Title: Ectonucleoside triphosphate diphosphohydrolase 1 (entpd1), Danio rerio [E7FG27]

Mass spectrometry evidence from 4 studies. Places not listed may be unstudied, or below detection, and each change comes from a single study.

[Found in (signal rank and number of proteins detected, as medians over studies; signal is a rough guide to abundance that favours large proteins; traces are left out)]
atrium [#1200 of 5300 (1 study)]
ventricle [#1600 of 5000 (1 study)]
larval trunk [#2000 of 5700 (1 study)]
liver [#2900 of 5200 (1 study)]

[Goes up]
day 28 (late stationary phase) vs day 4 (early exponential phase) [zebrafish PAC2 embryonic cell line cultured cells]: 4.6x (n=3)
day 18 (early stationary phase) vs day 7 (mid-exponential phase) [zebrafish PAC2 embryonic cell line cultured cells]: 2.2x (n=3)